# Phosphoinositide species in Emx1-Cre conditional Mboat7 knockout mouse cortex at embryonic day 13.5

Embryos carrying two floxed Mboat7 alleles and Emx1-Cre were compared with floxed littermates lacking Cre at embryonic day 13.5. Emx1-Cre deletes the gene mainly in dorsal telencephalon progenitors, which give rise to the neocortex. Mboat7 (LPLAT11) is the acyltransferase that loads arachidonic acid onto phosphatidylinositol. PI4P (listed as PIP) and PI(4,5)P2 (listed as PIP2) species were measured per cortex by supercritical fluid chromatography with tandem mass spectrometry.

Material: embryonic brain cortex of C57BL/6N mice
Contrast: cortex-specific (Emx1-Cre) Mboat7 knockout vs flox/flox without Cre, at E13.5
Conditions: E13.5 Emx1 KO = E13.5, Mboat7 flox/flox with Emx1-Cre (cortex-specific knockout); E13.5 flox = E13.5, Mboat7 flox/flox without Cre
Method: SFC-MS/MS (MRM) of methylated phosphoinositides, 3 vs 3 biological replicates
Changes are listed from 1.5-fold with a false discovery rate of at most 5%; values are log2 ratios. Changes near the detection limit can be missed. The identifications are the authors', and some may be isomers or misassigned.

Of 35 compounds tested, 14 were higher and none lower in “E13.5 Emx1 KO” than in “E13.5 flox”.

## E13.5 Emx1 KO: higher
PIP 34:2	+1.7, 3/3 agree, q=0.0004
PIP2 32:1	+1.7, 3/3 agree, q=0.0004
PIP 34:0	+1.7, 3/3 agree, q=0.001
PIP2 34:2	+1.6, 3/3 agree, q=0.0004
PIP 34:1	+1.6, 3/3 agree, q=0.0004
PIP2 34:0	+1.5, 3/3 agree, q=0.0004
PIP2 34:1	+1.5, 3/3 agree, q=0.0004
PIP 36:1	+1.4, 3/3 agree, q=0.002
PIP 36:2	+1.4, 3/3 agree, q=0.002
PIP 40:7	+1.4, 3/3 agree, q=0.003
PIP2 36:1	+1.3, 3/3 agree, q=0.001
PIP2 36:2	+1.1, 3/3 agree, q=0.001
PIP2 40:7	+0.9, 3/3 agree, q=0.009
PIP2 40:3	+0.8, 3/3 agree, q=0.02

Species with saturated or monounsaturated chains (32:1, 34:0 to 36:2) and 40:7 rise, the same signature as in other Mboat7 knockouts but smaller in size. This probably reflects later or incomplete deletion by Emx1-Cre and the presence of non-recombined cells in the dissected tissue.